== Rattus norvegicus Serpinf1, Serine (Or cysteine) peptidase inhibitor, clade F, member 1 ==

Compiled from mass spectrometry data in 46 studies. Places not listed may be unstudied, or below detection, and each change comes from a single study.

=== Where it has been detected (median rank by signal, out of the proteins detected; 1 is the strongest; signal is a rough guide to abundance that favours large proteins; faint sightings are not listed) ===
cerebrospinal fluid  #67 of 730 (2 studies, 61 to 73)
cochlea  #230 of 2000 (1 study)
periodontal ligament  #78 of 190 (1 study)
biotube graft  #230 of 1600 (1 study)
urine  #320 of 1900 (1 study)
blood plasma  #110 of 210 (2 studies, 89 to 120)
skin  #240 of 780 (1 study)
bronchoalveolar lavage fluid  #240 of 470 (1 study)
left atrium  #970 of 5600 (1 study)
right atrium  #1000 of 5700 (1 study)
tibialis anterior muscle  #420 of 640 (1 study)
kidney tubules  #1300 of 5900 (1 study)
kidney  #1200 of 5100 (3 studies, 1100 to 1300)
skeletal muscle  #1000 of 3400 (1 study)
right ventricle  #1300 of 5300 (1 study)
plantaris muscle  #580 of 1100 (1 study)
left ventricle  #1400 of 5400 (1 study)
lung  #1900 of 7600 (2 studies, 1400 to 2300)
PC12 cells  #1500 of 3900 (1 study)
heart left ventricle  #1500 of 3400 (3 studies, 630 to 1700)
neurointermediate lobe of pituitary  #2400 of 7400 (2 studies, 1800 to 3000)
submandibular gland  #1900 of 4700 (1 study)
ovary  #1400 of 2400 (1 study)
heart  #2200 of 4500 (4 studies, 1500 to 2900)
bone marrow mesenchymal stromal cells  #2800 of 7300 (1 study)
prostate  #2100 of 3900 (1 study)
glomerulus  #2800 of 6200 (1 study)
liver  #2400 of 3700 (5 studies, 2100 to 2500)
testis  #2900 of 4400 (2 studies, 2000 to 3800)
primitive heart tube  #4500 of 7100 (1 study)
spinal cord  #4400 of 6700 (2 studies)

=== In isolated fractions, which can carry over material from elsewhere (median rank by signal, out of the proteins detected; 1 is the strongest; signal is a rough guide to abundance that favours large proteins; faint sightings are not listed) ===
blood plasma, depleted of abundant proteins  #46 of 2900 (2 studies, 11 to 80)
neonatal ventricular myocytes, culture medium  #60 of 620 (1 study)
primary hepatocytes, culture medium  #90 of 720 (1 study)
outer renal cortex, depleted of abundant proteins  #410 of 1500 (1 study)

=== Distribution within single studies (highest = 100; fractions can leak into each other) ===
skeletal muscle 100, kidney 94, lung 66, testis 14

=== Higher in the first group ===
right cerebral cortex of adult rats | MCAO with 7 days reperfusion vs sham | 3.8× (n=4)
hearts of young Sprague-Dawley rats, males and females pooled | doxorubicin vs saline | 1.6× (n=6)
left ventricular myocardium of adult male Sprague-Dawley rats | 4 h after 13.5 min ischemia-reperfusion vs early time point, without preconditioning | 1.4× (n=8)
neonatal rat ventricular myocytes in culture | Tbx18 transduction vs GFP transduction | 2.1× (n=5)
spinal cord of adult Sprague-Dawley rats | cryoapplication spinal cord injury site vs intact (15 h) | 4.4× (n=2)

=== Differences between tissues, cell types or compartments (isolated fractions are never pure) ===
Rattus norvegicus | kidney vs liver | 2.2× higher (n=3)
Rattus norvegicus | tubules vs glomeruli, after ex vivo perifusion | 4.9× higher (n=3)
heart tissue of rats | left atrium vs left ventricle | 1.7× higher (n=3)
Rattus norvegicus | lung vs kidney | 1.5× lower (n=4)
Rattus norvegicus | testis vs kidney | 6.3× lower (n=4)